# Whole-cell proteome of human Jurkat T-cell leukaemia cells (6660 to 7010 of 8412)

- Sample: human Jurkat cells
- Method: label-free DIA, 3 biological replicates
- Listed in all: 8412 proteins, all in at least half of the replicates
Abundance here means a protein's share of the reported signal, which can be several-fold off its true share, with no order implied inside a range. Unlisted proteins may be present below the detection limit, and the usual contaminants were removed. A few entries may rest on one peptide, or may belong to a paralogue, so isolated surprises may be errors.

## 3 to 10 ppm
ABAT; ABCB6; ACTR3B; ADAM17; ADAM9; ADAMTS9; ADAT3; ADGRL2; AEBP2; AGA; AGAP3; AKR1C3; AKT1S1; AKTIP; ALG14; ALKBH4; ALKBH8; AMD1; ANKRD11; ANKRD20A1; ANKRD49; ANKZF1.
ANO8; ANXA10; AP5S1; ARG2; ARHGAP12; ARID3B; ARL13B; ARL15; ARRDC1; ARSB; ATG16L1; ATG2A; ATG4C; ATP1B1; B3GALT6; BAIAP2L1; BCDIN3D; BRCA2; BRF1; BRI3; BRPF3; BRSK2.
C14orf119; C16orf87; C17orf49; C2CD2L; C2orf69; C4A/C4B; C6orf89; CACUL1; CAPS; CASK; CASP8AP2; CBLB; CCDC88A; CCNF; CDKN1B; CDT1; CENPP; CEP20; CFL2; CHTF8; CISD3; CLMN.
CNN3; CNPY4; CNST; COBLL1; COL28A1; COMTD1; COX7A2L; CPAP; CRACD; CTNNAL1; CTNND1; CTTN; CYP4F11; DAGLB; DENND4A; DENND4C; DGAT1; DGKH; DGUOK; DMWD; DNAJC1; DNAJC15.
DNAJC6; DNHD1; DOK2; DOP1B; DPAGT1; DPYD; DTWD2; DTX1; DYNC1I1; EBF3; EFCAB14; EFCAB2; EIF1B; EMC9; ENDOG; EP400P1; EPHA2; FAM118B; FAM193B; FANCA; FBLN2; FBXL6.
FBXW11; FIG4; FOXJ2; FRMD8; GAS2L1; GAS7; GBP6; GDAP2; GGACT; GPAM; GPRC5A; GREM1; GRPEL2; GTPBP8; GULP1; HECA; HELB; HLA-E; HMGN5; HMX3; HOXD11; HOXD13.
HSCB; IFRD2; IFT140; IFT20; IFT52; ILRUN; ING2; IQSEC1; IRS2; ITGAV; ITGB3; ITPR3; JAKMIP1; JMY; JUNB; KAT5; KBTBD4; KBTBD7; KCNK1; KDELR1; KDELR2; KIAA1191.
KIF3B; KIF7; KIFAP3; KLHDC3; LAMC1; LCORL; LDLRAP1; LIAS; LSM11; LZTS1; MACC1; MAGEA9; MAP4K2; MARCKS; MBNL3; MCC; MCOLN1; MEGF9; MEIS1; MELK; MET; METTL8.
MFSD6; MIER2; MIS18BP1; MKRN1; MOB2; MPP7; MRTFA; MTHFSD; MTIF2; MTMR10; NAB1; NECTIN1; NEO1; NES; NETO2; NFAT5; NFIA; NFIC; NHSL1; NOCT; NOVA1; NRN1.
NT5E; NUDT18; ODF2; OTUD7B; PAG1; PALM; PARP2; PBDC1; PCBP3; PDSS1; PDSS2; PELI2; PER1; PEX13; PEX5L; PHAF1; PHLDA2; PICK1; PIMREG; PKP4; PLCL2; PLEKHG4.
PLEKHO1; PMS1; PMS2; PNMA1; POFUT2; PPM1L; PPOX; PRELID3B; PTCD2; PTEN; PXN; QSOX1; R3HDM2; RAB38; RAB3A; RAB44; RADX; RALGAPA2; RBKS; RCHY1; RCOR2; RESF1.
RETREG1; RFLNA; RFLNB; RGCC; RNF130; RNF141; RPUSD4; RRAS; RTN4RL2; S100P; SAMSN1; SCARB1; SDC1; SDCBP2; SDCCAG8; SDHAF2; SENP2; SENP5; SENP6; SERINC3; SERPINE1; SEZ6L2.
SFR1; SFXN3; SGO2; SGPP1; SHFL; SIAE; SLC11A2; SLC12A6; SLC15A4; SLC16A3; SLC26A2; SLC2A6; SLC30A1; SLC30A9; SLC35F2; SLC39A7; SLC41A3; SLC7A2; SMTN; SNAPC3; SNRK; SNX11.
SOS1; SP140L; SPAG1; SPATA33; SPATS2; SPECC1L; SRF; SSX2IP; ST3GAL4; STEAP3; STIM2; STX3; SUPT20H; TAB2; TAF9B; TBCK; TCEA2; TCTN3; TGIF2; THAP4; TICRR; TIMP2.
TJP1; TLR3; TM2D2; TM2D3; TMCO6; TMEM231; TMEM50B; TMEM59; TMEM63A; TNRC6A; TNS3; TREX1; TRIM29; TRIM44; TRMT13; TROAP; TTC38; TYMP; UBIAD1; UBXN8; UCHL1; ULBP1.
ULBP2; ULK1; WASHC2C; WWP2; YY1AP1; ZCCHC2; ZCCHC4; ZDHHC17; ZDHHC20; ZFAND2B; ZFYVE27; ZHX3; ZNF146; ZNF277; ZNF292; ZNF48; ZNF581; ZNF655; ZNF672; ZNF8; ZNHIT1.